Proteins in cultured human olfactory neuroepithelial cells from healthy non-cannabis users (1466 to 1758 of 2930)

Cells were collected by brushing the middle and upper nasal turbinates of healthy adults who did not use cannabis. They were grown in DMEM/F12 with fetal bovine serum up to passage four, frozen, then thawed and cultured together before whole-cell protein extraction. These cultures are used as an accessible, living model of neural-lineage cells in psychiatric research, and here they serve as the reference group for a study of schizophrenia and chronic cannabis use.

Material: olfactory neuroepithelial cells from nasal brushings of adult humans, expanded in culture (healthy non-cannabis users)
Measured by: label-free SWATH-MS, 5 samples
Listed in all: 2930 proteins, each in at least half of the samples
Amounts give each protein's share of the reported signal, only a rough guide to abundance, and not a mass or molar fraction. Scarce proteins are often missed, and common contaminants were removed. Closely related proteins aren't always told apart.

| Gene name | Protein name | Amount (%) |
| --- | --- | --- |
| KCTD12 | BTB/POZ domain-containing protein KCTD12 | 0.012 |
| PITPNB | Phosphatidylinositol transfer protein beta isoform | 0.012 |
| NUCB2 | Nucleobindin 2, isoform CRA_b | 0.012 |
| SGSH | N-sulphoglucosamine sulphohydrolase | 0.012 |
| TCEA1 | Transcription elongation factor A protein 1 | 0.012 |
| SEPTIN5 | Septin-5 | 0.012 |
| TXLNA | Alpha-taxilin | 0.012 |
| AP3M1 | AP-3 complex subunit mu-1 | 0.012 |
| HMGCL | Hydroxymethylglutaryl-CoA lyase, mitochondrial | 0.012 |
| ECHDC1 | Ethylmalonyl-CoA decarboxylase | 0.012 |
| PYCARD | Apoptosis-associated speck-like protein containing a CARD | 0.012 |
| ASAH1 | Acid ceramidase | 0.012 |
| VAPA | Vesicle-associated membrane protein-associated protein A | 0.012 |
| CTSZ | Cathepsin Z | 0.012 |
| NUP133 | Nuclear pore complex protein Nup133 | 0.012 |
| B2M | Beta-2-microglobulin | 0.012 |
| UBXN4 | UBX domain-containing protein 4 | 0.012 |
| GATD3B | Uncharacterized protein | 0.012 |
| USP7 | Ubiquitin carboxyl-terminal hydrolase 7 | 0.012 |
| IGFBP4 | Insulin-like growth factor-binding protein 4 | 0.012 |
| ERC1 | ELKS/Rab6-interacting/CAST family member 1 | 0.012 |
| SCAMP1 | Secretory carrier-associated membrane protein 1 | 0.012 |
| RANBP3 | Ran-binding protein 3 | 0.012 |
| PIN1 | Peptidyl-prolyl cis-trans isomerase NIMA-interacting 1 | 0.012 |
| GTPBP4 | GTP-binding protein 4 | 0.012 |
| INTS13 | Integrator complex subunit 13 | 0.012 |
| SKP1 | S-phase kinase-associated protein 1 | 0.012 |
| MCM4 | DNA replication licensing factor MCM4 | 0.012 |
| GRPEL1 | GrpE protein homolog 1, mitochondrial | 0.012 |
| PKN1 | Serine/threonine-protein kinase N1 | 0.012 |
| ATP5PF | ATP synthase peripheral stalk subunit F6, mitochondrial | 0.012 |
| RCC2 | Protein RCC2 | 0.012 |
| PRKRA | Interferon-inducible double-stranded RNA-dependent protein kinase activator A | 0.012 |
| GCLM | Glutamate--cysteine ligase regulatory subunit | 0.012 |
| RPLP1 | Large ribosomal subunit protein P1 | 0.012 |
| HK2 | Hexokinase-2 | 0.012 |
| SEC24A | Protein transport protein Sec24A | 0.012 |
| PSMD9 | 26S proteasome non-ATPase regulatory subunit 9 | 0.012 |
| CCAR1 | Cell division cycle and apoptosis regulator protein 1 | 0.012 |
| ERBIN | Erbin | 0.012 |
| TM9SF4 | Transmembrane 9 superfamily member | 0.012 |
| TUBG1 | Tubulin gamma-1 chain | 0.012 |
| RHOG | Rho-related GTP-binding protein RhoG | 0.012 |
| GYG1 | Glycogenin-1 | 0.011 |
| ATXN2L | Ataxin-2-like protein | 0.011 |
| HMGB2 | High mobility group protein B2 | 0.011 |
| TUBA4A | Tubulin alpha-4A chain | 0.011 |
| GOLGA3 | Golgin subfamily A member 3 | 0.011 |
| FTL | Ferritin light chain | 0.011 |
| LSM8 | U6 snRNA-associated Sm-like protein LSm8 | 0.011 |
| SPCS3 | Signal peptidase complex subunit 3 | 0.011 |
| PPP1CA | Serine/threonine-protein phosphatase PP1-alpha catalytic subunit | 0.011 |
| SNX18 | Sorting nexin-18 | 0.011 |
| NOMO2 | BOS complex subunit NOMO2 | 0.011 |
| GMPS | GMP synthase [glutamine-hydrolyzing] | 0.011 |
| NAA15 | N-alpha-acetyltransferase 15, NatA auxiliary subunit | 0.011 |
| TRMT112 | Multifunctional methyltransferase subunit TRM112-like protein | 0.011 |
| SMC1A | Structural maintenance of chromosomes protein 1A | 0.011 |
| TMED7 | Transmembrane emp24 domain-containing protein 7 | 0.011 |
| SCAMP3 | Secretory carrier-associated membrane protein 3 | 0.011 |
| HIBCH | 3-hydroxyisobutyryl-CoA hydrolase, mitochondrial | 0.011 |
| THOP1 | Thimet oligopeptidase | 0.011 |
| AP3D1 | AP-3 complex subunit delta-1 | 0.011 |
| RBBP4 | Histone-binding protein RBBP4 | 0.011 |
| NDUFV2 | NADH dehydrogenase [ubiquinone] flavoprotein 2, mitochondrial | 0.011 |
| NPC2 | NPC intracellular cholesterol transporter 2 | 0.011 |
| PPP5C | Serine/threonine-protein phosphatase 5 | 0.011 |
| MRI1 | Methylthioribose-1-phosphate isomerase | 0.011 |
| TRIP13 | Pachytene checkpoint protein 2 homolog | 0.011 |
| LSM2 | U6 snRNA-associated Sm-like protein LSm2 | 0.011 |
| PPP4R1 | Serine/threonine-protein phosphatase 4 regulatory subunit 1 | 0.011 |
| ZFR | Zinc finger RNA-binding protein | 0.011 |
| LPCAT2 | Lysophosphatidylcholine acyltransferase 2 | 0.011 |
| RRS1 | Ribosome biogenesis regulatory protein homolog | 0.011 |
| KYAT3 | Kynurenine--oxoglutarate transaminase 3 | 0.011 |
| MYO5A | Unconventional myosin-Va | 0.011 |
| TJP2 | Tight junction protein 2 | 0.011 |
| ATP6V1D | V-type proton ATPase subunit D | 0.011 |
| NDUFB11 | NADH dehydrogenase [ubiquinone] 1 beta subcomplex subunit 11, mitochondrial | 0.011 |
| SPAG9 | C-Jun-amino-terminal kinase-interacting protein 4 | 0.011 |
| FHL3 | Four and a half LIM domains protein 3 | 0.011 |
| MRPS27 | Small ribosomal subunit protein mS27 | 0.011 |
| DNPEP | Aspartyl aminopeptidase | 0.011 |
| NUP62 | Nuclear pore glycoprotein p62 | 0.011 |
| RPA3 | Replication protein A 14 kDa subunit | 0.011 |
| MGST3 | Microsomal glutathione S-transferase 3 | 0.011 |
| PPWD1 | Peptidylprolyl isomerase domain and WD repeat-containing protein 1 | 0.011 |
| FBN1 | Fibrillin-1 | 0.011 |
| COPS6 | COP9 signalosome complex subunit 6 | 0.011 |
| LOXL1 | Lysyl oxidase homolog 1 | 0.011 |
| RAB34 | Ras-related protein Rab-34 | 0.011 |
| IMMT | MICOS complex subunit MIC60 | 0.011 |
| PRRC2C | Protein PRRC2C | 0.011 |
| NECTIN2 | Nectin-2 | 0.011 |
| LRPAP1 | Alpha-2-macroglobulin receptor-associated protein | 0.011 |
| HINT2 | Adenosine 5'-monophosphoramidase HINT2 | 0.011 |
| RER1 | Protein RER1 | 0.011 |
| NUP155 | Nuclear pore complex protein Nup155 | 0.011 |
| GNAQ | Guanine nucleotide-binding protein G(q) subunit alpha | 0.011 |
| MIA3 | Transport and Golgi organization protein 1 homolog | 0.011 |
| UMPS | Uridine 5'-monophosphate synthase | 0.011 |
| SPATS2L | SPATS2-like protein | 0.011 |
| PALM2AKAP2 | PALM2-AKAP2 fusion protein | 0.011 |
| RPL35A | Large ribosomal subunit protein eL33 | 0.011 |
| PNPLA6 | Patatin-like phospholipase domain-containing protein 6 | 0.011 |
| PPP1R14B | Protein phosphatase 1 regulatory subunit 14B | 0.011 |
| CCDC22 | Coiled-coil domain-containing protein 22 | 0.011 |
| SEC23IP | SEC23-interacting protein | 0.011 |
| UBE2Z | Ubiquitin-conjugating enzyme E2 Z | 0.011 |
| LMOD1 | Leiomodin-1 | 0.011 |
| EPN1 | Epsin-1 | 0.011 |
| ZNF326 | DBIRD complex subunit ZNF326 | 0.011 |
| BAG6 | Large proline-rich protein BAG6 | 0.011 |
| TTYH3 | Protein tweety homolog 3 | 0.011 |
| RFTN1 | Raftlin | 0.011 |
| STX7 | Syntaxin-7 | 0.011 |
| TSNAX | Translin-associated protein X | 0.011 |
| DLAT | Dihydrolipoyllysine-residue acetyltransferase component of pyruvate dehydrogenase complex, mitochondrial | 0.011 |
| CSRP2 | Cysteine and glycine-rich protein 2 | 0.011 |
| TRIO | Triple functional domain protein | 0.011 |
| GHITM | Growth hormone-inducible transmembrane protein | 0.011 |
| SP100 | Nuclear autoantigen Sp-100 | 0.011 |
| P3H4 | Endoplasmic reticulum protein SC65 | 0.011 |
| PFAS | Phosphoribosylformylglycinamidine synthase | 0.011 |
| SNRPF | Small nuclear ribonucleoprotein F | 0.011 |
| DERA | Deoxyribose-phosphate aldolase | 0.011 |
| RPL36AL | Ribosomal protein eL42-like | 0.011 |
| IER3IP1 | Immediate early response 3-interacting protein 1 | 0.011 |
| GAMT | Guanidinoacetate N-methyltransferase | 0.011 |
| PPIL1 | Peptidyl-prolyl cis-trans isomerase-like 1 | 0.011 |
| FBLIM1 | Filamin-binding LIM protein 1 | 0.011 |
| WASHC5 | WASH complex subunit 5 | 0.011 |
| FABP5 | Fatty acid-binding protein 5 | 0.011 |
| FAF2 | FAS-associated factor 2 | 0.01 |
| IAH1 | Isoamyl acetate-hydrolyzing esterase 1 homolog | 0.01 |
| RMDN3 | Regulator of microtubule dynamics protein 3 | 0.01 |
| SF3B6 | Splicing factor 3B subunit 6 | 0.01 |
| CYB5A | Cytochrome b5 | 0.01 |
| NECAP2 | Adaptin ear-binding coat-associated protein 2 | 0.01 |
| MTX2 | Metaxin-2 | 0.01 |
| GOLGA2 | Golgin subfamily A member 2 | 0.01 |
| GPX1 | Glutathione peroxidase | 0.01 |
| FKBP7 | Peptidyl-prolyl cis-trans isomerase FKBP7 | 0.01 |
| RAB23 | Ras-related protein Rab-23 | 0.01 |
| TSR1 | Pre-rRNA-processing protein TSR1 homolog | 0.01 |
| NSUN2 | RNA cytosine C(5)-methyltransferase NSUN2 | 0.01 |
| EML2 | Echinoderm microtubule-associated protein-like 2 | 0.01 |
| UBTF | Nucleolar transcription factor 1 | 0.01 |
| SARS2 | Serine--tRNA ligase, mitochondrial | 0.01 |
| SNRNP40 | U5 small nuclear ribonucleoprotein 40 kDa protein | 0.01 |
| PES1 | Pescadillo homolog | 0.01 |
| GSTM2 | Glutathione S-transferase Mu 2 | 0.01 |
| DAD1 | Dolichyl-diphosphooligosaccharide--protein glycosyltransferase subunit DAD1 | 0.01 |
| PFDN6 | Prefoldin subunit 6 | 0.01 |
| LSM3 | U6 snRNA-associated Sm-like protein LSm3 | 0.01 |
| PNN | Pinin | 0.01 |
| PATL1 | Protein PAT1 homolog 1 | 0.01 |
| CSTB | Cystatin-B | 0.01 |
| PDIA5 | Protein disulfide-isomerase A5 | 0.01 |
| SLC25A11 | Mitochondrial 2-oxoglutarate/malate carrier protein | 0.01 |
| CAMK2G | Calcium/calmodulin-dependent protein kinase (CaM kinase) II gamma, isoform CRA_n | 0.01 |
| ARHGEF7 | Rho guanine nucleotide exchange factor 7 | 0.01 |
| DFFA | DNA fragmentation factor subunit alpha | 0.01 |
| ARPC5L | Actin-related protein 2/3 complex subunit 5-like protein | 0.01 |
| MEAK7 | MTOR-associated protein MEAK7 | 0.01 |
| VWA8 | von Willebrand factor A domain-containing protein 8 | 0.01 |
| GNA13 | Guanine nucleotide-binding protein subunit alpha-13 | 0.01 |
| PPP6C | Serine/threonine-protein phosphatase 6 catalytic subunit | 0.01 |
| EBNA1BP2 | EBNA1 binding protein 2, isoform CRA_d | 0.01 |
| C12orf57 | Protein C10 | 0.01 |
| MMUT | Methylmalonyl-CoA mutase, mitochondrial | 0.01 |
| PRKAG1 | 5'-AMP-activated protein kinase subunit gamma-1 | 0.01 |
| C1orf198 | Uncharacterized protein C1orf198 | 0.01 |
| DNAJC3 | DnaJ homolog subfamily C member 3 | 0.0099 |
| CD276 | CD276 antigen | 0.0099 |
| PSPH | Phosphoserine phosphatase | 0.0099 |
| ABHD10 | Palmitoyl-protein thioesterase ABHD10, mitochondrial | 0.0099 |
| RRAGA | Ras-related GTP-binding protein A | 0.0099 |
| MRPL11 | Large ribosomal subunit protein uL11m | 0.0098 |
| NUBP2 | Cytosolic Fe-S cluster assembly factor NUBP2 | 0.0098 |
| CHMP1A | Charged multivesicular body protein 1a | 0.0098 |
| DOCK10 | Dedicator of cytokinesis protein 10 | 0.0098 |
| TNS3 | Tensin-3 | 0.0097 |
| DCTD | Deoxycytidylate deaminase | 0.0097 |
| GFM1 | Elongation factor G, mitochondrial | 0.0097 |
| TOMM22 | Mitochondrial import receptor subunit TOM22 homolog | 0.0097 |
| MME | Neprilysin | 0.0097 |
| C11orf58 | Chromosome 11 open reading frame 58 | 0.0097 |
| SUCLG1 | Succinate--CoA ligase [ADP/GDP-forming] subunit alpha, mitochondrial | 0.0097 |
| NDUFA5 | NADH dehydrogenase [ubiquinone] 1 alpha subcomplex subunit 5 | 0.0097 |
| TTLL12 | Tubulin--tyrosine ligase-like protein 12 | 0.0096 |
| NUP153 | Nuclear pore complex protein Nup153 | 0.0096 |
| FAM98A | Protein FAM98A | 0.0096 |
| ELMO2 | Engulfment and cell motility protein 2 | 0.0096 |
| PLBD2 | Putative phospholipase B-like 2 | 0.0096 |
| BOP1 | Ribosome biogenesis protein BOP1 | 0.0096 |
| MVD | Diphosphomevalonate decarboxylase | 0.0096 |
| CASP3 | Caspase-3 | 0.0096 |
| ANKRD13A | Ankyrin repeat domain-containing protein 13A | 0.0096 |
| SDF2 | Stromal cell-derived factor 2 | 0.0095 |
| RBM8A | RNA-binding protein 8A | 0.0095 |
| COX7C | Cytochrome c oxidase subunit 7C, mitochondrial | 0.0095 |
| GGH | Gamma-glutamyl hydrolase | 0.0095 |
| STK10 | Serine/threonine-protein kinase 10 | 0.0095 |
| H1-0 | Histone H1.0 | 0.0095 |
| SKIC3 | Superkiller complex protein 3 | 0.0095 |
| CLNS1A | Methylosome subunit pICln | 0.0095 |
| GOLIM4 | Golgi integral membrane protein 4 | 0.0095 |
| BLMH | Bleomycin hydrolase | 0.0095 |
| SPART | Spartin | 0.0095 |
| ARHGAP17 | Rho GTPase-activating protein 17 | 0.0095 |
| PTCD3 | Small ribosomal subunit protein mS39 | 0.0095 |
| NDRG3 | Protein NDRG3 | 0.0094 |
| AAK1 | AP2-associated protein kinase 1 | 0.0094 |
| RPA1 | Replication protein A 70 kDa DNA-binding subunit | 0.0094 |
| DHX16 | Pre-mRNA-splicing factor ATP-dependent RNA helicase DHX16 | 0.0094 |
| MACROH2A2 | Core histone macro-H2A.2 | 0.0094 |
| NDUFA8 | NADH dehydrogenase [ubiquinone] 1 alpha subcomplex subunit 8 | 0.0094 |
| MCCC2 | Methylcrotonoyl-CoA carboxylase beta chain, mitochondrial | 0.0093 |
| ATP2C1 | Calcium-transporting ATPase | 0.0093 |
| ACP1 | Low molecular weight phosphotyrosine protein phosphatase | 0.0093 |
| POLDIP2 | Polymerase delta-interacting protein 2 | 0.0093 |
| EMC7 | Endoplasmic reticulum membrane protein complex subunit 7 | 0.0093 |
| PHPT1 | 14 kDa phosphohistidine phosphatase | 0.0093 |
| RAB3B | Ras-related protein Rab-3B | 0.0093 |
| STRN | Striatin | 0.0093 |
| MRPS22 | 28S ribosomal protein S22, mitochondrial | 0.0092 |
| ATG3 | Ubiquitin-like-conjugating enzyme ATG3 | 0.0092 |
| EIF2B3 | Translation initiation factor eIF2B subunit gamma | 0.0092 |
| CNOT1 | CCR4-NOT transcription complex subunit 1 | 0.0092 |
| FNTA | Protein farnesyltransferase/geranylgeranyltransferase type-1 subunit alpha | 0.0092 |
| SLC44A1 | Choline transporter-like protein 1 | 0.0092 |
| CTSL | Procathepsin L | 0.0092 |
| GNB1 | Guanine nucleotide-binding protein G(I)/G(S)/G(T) subunit beta-1 | 0.0091 |
| SORD | Sorbitol dehydrogenase | 0.0091 |
| RAB13 | Ras-related protein Rab-13 | 0.0091 |
| TST | Thiosulfate sulfurtransferase | 0.0091 |
| TRAM1 | Translocating chain-associated membrane protein 1 | 0.0091 |
| TM9SF2 | Transmembrane 9 superfamily member 2 | 0.0091 |
| PMM2 | Phosphomannomutase 2 | 0.0091 |
| ECI2 | Enoyl-CoA delta isomerase 2 | 0.0091 |
| AMPD2 | AMP deaminase 2 | 0.009 |
| MAGED2 | Melanoma-associated antigen D2 | 0.009 |
| ENOPH1 | Enolase-phosphatase E1 | 0.009 |
| DPY30 | Protein dpy-30 homolog | 0.009 |
| SCYL1 | N-terminal kinase-like protein | 0.009 |
| SPTLC1 | Serine palmitoyltransferase 1 | 0.009 |
| PPFIA1 | Liprin-alpha-1 | 0.009 |
| IFI16 | Gamma-interferon-inducible protein 16 | 0.009 |
| GIGYF2 | GRB10-interacting GYF protein 2 | 0.009 |
| DDRGK1 | DDRGK domain-containing protein 1 | 0.009 |
| SLC25A5 | ADP/ATP translocase 2 | 0.009 |
| NCKAP1 | Nck-associated protein 1 | 0.009 |
| ABCD3 | ATP-binding cassette sub-family D member 3 | 0.0089 |
| STAU1 | Double-stranded RNA-binding protein Staufen homolog 1 | 0.0089 |
| PFDN4 | Prefoldin subunit 4 | 0.0089 |
| MAP2K2 | Dual specificity mitogen-activated protein kinase kinase 2 | 0.0089 |
| CDH13 | Cadherin-13 | 0.0089 |
| PXDN | Peroxidasin homolog | 0.0089 |
| NDUFA2 | NADH dehydrogenase [ubiquinone] 1 alpha subcomplex subunit 2 | 0.0089 |
| UCHL3 | Ubiquitin carboxyl-terminal hydrolase isozyme L3 | 0.0089 |
| FTH1 | Ferritin heavy chain | 0.0089 |
| EIF5B | Eukaryotic translation initiation factor 5B | 0.0088 |
| ARL2 | ADP-ribosylation factor-like protein 2 | 0.0088 |
| GAR1 | H/ACA ribonucleoprotein complex subunit 1 | 0.0088 |
| KGD4 | Alpha-ketoglutarate dehydrogenase component 4 | 0.0088 |
| CHMP4B | Charged multivesicular body protein 4b | 0.0088 |
| RIC8A | Chaperone Ric-8A | 0.0088 |
| RO60 | RNA-binding protein RO60 | 0.0088 |
| HYPK | Huntingtin-interacting protein K | 0.0088 |
| TP53BP1 | TP53-binding protein 1 | 0.0088 |
| CD9 | Tetraspanin | 0.0088 |
| WDR5 | WD repeat-containing protein 5 | 0.0088 |
| GNB4 | Guanine nucleotide-binding protein subunit beta-4 | 0.0088 |
| SNRPA | U1 small nuclear ribonucleoprotein A | 0.0088 |
| EML4 | Echinoderm microtubule-associated protein-like 4 | 0.0088 |
| BST2 | Bone marrow stromal antigen 2 | 0.0088 |
| UBA5 | Ubiquitin-like modifier-activating enzyme 5 | 0.0088 |
| MICAL1 | [F-actin]-monooxygenase MICAL1 | 0.0087 |
| PPFIBP1 | Liprin-beta-1 | 0.0087 |
| NIFK | MKI67 FHA domain-interacting nucleolar phosphoprotein | 0.0087 |
| CYRIB | CYFIP-related Rac1 interactor B | 0.0087 |
| SERPINB8 | Serpin B8 | 0.0087 |
| ARFIP1 | Arfaptin-1 | 0.0087 |
| LNPK | Endoplasmic reticulum junction formation protein lunapark | 0.0087 |
| NRDC | Nardilysin (N-arginine dibasic convertase), isoform CRA_d | 0.0087 |
| DDX23 | Probable ATP-dependent RNA helicase DDX23 | 0.0087 |
| PRMT5 | Protein arginine N-methyltransferase 5 | 0.0087 |
| MYBBP1A | Myb-binding protein 1A | 0.0087 |
| DNAJB1 | DnaJ homolog subfamily B member 1 | 0.0087 |
| SNRPC | U1 small nuclear ribonucleoprotein C | 0.0087 |
| COPS5 | COP9 signalosome complex subunit 5 | 0.0087 |
| PPP1CB | Serine/threonine-protein phosphatase PP1-beta catalytic subunit | 0.0086 |